== Fam120b Constitutive coactivator of peroxisome proliferator-activated receptor gamma, Mus musculus ==

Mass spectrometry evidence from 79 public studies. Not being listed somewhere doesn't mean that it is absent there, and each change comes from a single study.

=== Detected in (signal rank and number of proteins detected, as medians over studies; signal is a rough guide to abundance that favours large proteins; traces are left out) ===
primary neurons  #1200 of 9200 (1 study)
thalamus  #3400 of 8800 (1 study)
hippocampus  #3300 of 7300 (7 studies, 2100 to 4600)
embryonic cerebral cortex  #2900 of 5300 (1 study)
retina  #3400 of 7300 (3 studies, 3100 to 4600)
cultured microglia  #3300 of 7000 (1 study)
peritoneal macrophages  #3300 of 6800 (1 study)
colon epithelial cells  #3500 of 7700 (1 study)
podocytes  #3500 of 7400 (1 study)
hypothalamus  #3400 of 6700 (4 studies, 2900 to 5000)
round spermatids  #3600 of 7000 (1 study)
brain  #3600 of 6900 (16 studies, middle half 3100 to 4100)
cortical neurons  #3600 of 6900 (3 studies, 3200 to 3900)
striatum  #3900 of 7800 (3 studies, 3200 to 4600)
heart left ventricle  #3300 of 5100 (1 study)
forebrain excitatory neurons  #3100 of 4700 (1 study)
cerebral cortex  #3900 of 7200 (3 studies, 3800 to 4200)
midbrain  #3400 of 5100 (1 study)
prefrontal cortex  #3800 of 6200 (1 study)
iKras PDAC cells  #3500 of 5100 (1 study)
neuroblastoma tumor  #4400 of 8200 (2 studies, 4000 to 4700)
cerebellum  #3900 of 6500 (2 studies, 3800 to 4000)
glomeruli  #5200 of 9700 (1 study)
cortical astrocytes  #4300 of 6500 (1 study)
hippocampal neurons  #4600 of 7300 (2 studies, 4300 to 4800)
bone marrow-derived macrophages  #4200 of 6100 (1 study)
pancreatic islets  #5000 of 8500 (2 studies, 4600 to 5400)
muscle stem cells  #4500 of 6900 (1 study)
B cells  #4500 of 6800 (2 studies, 4100 to 5000)
spinal cord stem cell cultures  #4900 of 7700 (1 study)
kidney  #5800 of 11000 (1 study)
embryo head  #5100 of 7400 (1 study)
liver  #5600 of 8900 (3 studies, 3200 to 6000)
thoracic aorta  #5300 of 7900 (1 study)
testis  #5800 of 8400 (1 study)

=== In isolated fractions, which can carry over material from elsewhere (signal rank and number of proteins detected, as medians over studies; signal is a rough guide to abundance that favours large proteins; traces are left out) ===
cortical cultures, culture medium  #420 of 2500 (1 study)
cortical cultures, culture medium (Mus musculus with Human alphaherpesvirus 1)  #480 of 2600 (1 study)
forebrain excitatory neurons, nucleus  #510 of 2100 (1 study)
brain, pericentric heterochromatin  #750 of 2800 (1 study)
cerebral cortex, cytosol  #2400 of 8200 (1 study)

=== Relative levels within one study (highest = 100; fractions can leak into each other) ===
brain 100, liver 48, kidney 45
dorsal spinal cord 100, dorsal root ganglion 19, sciatic nerve 15, paw skin 6

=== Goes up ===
mouse embryonic fibroblasts and early iPSC colonies during reprogramming with Yamanaka factors | day 3 vs day 0 of reprogramming, CYLD-deficient | 2.4x (n=3)
mouse MH22a hepatoma cells | tirapazamine-resistant subline (kept in 5 µM tirapazamine) vs parental line | 1.6x (n=3)

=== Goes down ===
B cells purified from lymph nodes of adult C57BL/6 mice | anti-IgM + anti-CD40 (40 h) vs naive | 2x (n=3)
primary CD4+ T cells from mice transduced with an empty vector | CD3/CD28 activation for 48 h vs non-stimulated, empty vector | 1.9x (n=4)
corpus callosum of mice | lysolecithin lesion at 7 dpi vs no injection | quantified only in 0 dpi control (n=4)
corpus callosum of mice | lysolecithin lesion at 14 dpi vs no injection | quantified only in 0 dpi control (n=5)
mouse embryonic fibroblasts and early iPSC colonies during reprogramming with Yamanaka factors | CYLD-deficient vs wild-type, day 4 of reprogramming | 2x (n=3)
allograft tumors of mouse melanoma cells grown in C57BL/6 mice | Ndufs4 knockout vs non-targeting control | 1.3x (n=4)
oocyte-like cells (mini-oocytes) induced in culture from mouse embryonic stem cells vs fully grown oocytes collected from ovaries of mice | 4F mini-oocytes (day 21) vs in vivo fully grown oocytes | 2.5x (n=3)
sorted male germ cells from mouse testis | zygotene vs leptotene spermatocytes | 3x (n=3)

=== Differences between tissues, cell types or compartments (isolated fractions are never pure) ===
Mus musculus | dorsal spinal cord vs dorsal root ganglia | 5.2x higher (n=6)
Mus musculus | kidney vs brain | 2.3x lower (n=2)
Mus musculus | liver vs brain | 2.1x lower (n=2)